# Leishmania donovani Uncharacterized protein (LDBPK_091170) [E9BA02]

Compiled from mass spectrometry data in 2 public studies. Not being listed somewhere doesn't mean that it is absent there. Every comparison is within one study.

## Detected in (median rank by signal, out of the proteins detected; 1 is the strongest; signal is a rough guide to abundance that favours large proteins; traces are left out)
cultured cells [rank 3100 of 5800 (2 studies, 2300 to 3800)]

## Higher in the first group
24 h putrescine starvation vs putrescine-supplemented 0 h — Leishmania donovani ornithine decarboxylase deletion (del-odc) promastigotes — 4.4× (n=3)
48 h putrescine starvation vs putrescine-supplemented 0 h — Leishmania donovani ornithine decarboxylase deletion (del-odc) promastigotes — 5.5× (n=3)
24 h spermidine starvation vs spermidine-supplemented 0 h — Leishmania donovani spermidine synthase deletion (del-spdsyn) promastigotes — 6× (n=3)
48 h spermidine starvation vs spermidine-supplemented 0 h — Leishmania donovani spermidine synthase deletion (del-spdsyn) promastigotes — 3.3× (n=3)